## Oryza sativa Os10g0457600 acetyl-CoA C-acyltransferase

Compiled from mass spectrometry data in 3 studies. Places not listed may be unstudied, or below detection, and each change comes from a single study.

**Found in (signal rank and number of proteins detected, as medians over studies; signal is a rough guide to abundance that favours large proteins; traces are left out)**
  cultured cells  #320 of 1900 (1 study)
  seed  #670 of 6000 (1 study)
  seedling  #590 of 4200 (1 study)

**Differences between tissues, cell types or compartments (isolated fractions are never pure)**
  Oryza sativa; seed vs leaf: 1.7× lower (n=3)